# Sulfotransferase 1E1 (Sult1e1), Rattus norvegicus

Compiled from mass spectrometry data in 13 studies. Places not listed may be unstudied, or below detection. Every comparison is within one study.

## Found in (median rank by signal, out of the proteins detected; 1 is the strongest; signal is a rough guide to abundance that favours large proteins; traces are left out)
- primary hepatocytes	#93 of 2200 (1 study)
- liver	#350 of 2700 (10 studies, middle half 230 to 910)

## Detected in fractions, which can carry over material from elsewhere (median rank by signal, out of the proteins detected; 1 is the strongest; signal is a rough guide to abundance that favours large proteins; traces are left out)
- liver, microsomes	#450 of 5400 (1 study)
- primary hepatocytes, culture medium	#190 of 720 (1 study)

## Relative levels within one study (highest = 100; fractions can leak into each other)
- liver 100

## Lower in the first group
- pork protein diet vs casein diet — liver of male Sprague-Dawley rats — 5.7× (n=10)
- beef protein diet vs casein diet — liver of male Sprague-Dawley rats — 7.5× (n=10)
- ZSF1 obese HFpEF vs WKY control — liver of rats — 3.3× (n=5)

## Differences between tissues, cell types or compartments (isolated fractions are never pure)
- brain vs liver — Rattus norvegicus — quantified only in liver (n=3)
- liver vs brain — Rattus norvegicus — quantified only in liver (n=8, technical repeats)
- testis vs liver — Rattus norvegicus — quantified only in liver (n=3)